## tag-38 (sphinganine-1-phosphate aldolase), Caenorhabditis elegans

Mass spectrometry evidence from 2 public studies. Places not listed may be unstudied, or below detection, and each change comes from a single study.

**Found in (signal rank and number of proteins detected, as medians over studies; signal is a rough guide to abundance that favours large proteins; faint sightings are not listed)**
- young adult | #3000 of 5400 (1 study)

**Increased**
- whole L1 larvae of Caenorhabditis elegans lin-52(n771) mutants | UV-B (60 mJ/cm2, 6 h) vs mock treatment | 1.9x (n=5)

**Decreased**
- 1-day-old adult Caenorhabditis elegans sek-1 mutant worms | cisplatin (300 ug/ml, 6 h) vs untreated, in sek-1 mutants | 2.1x (n=4)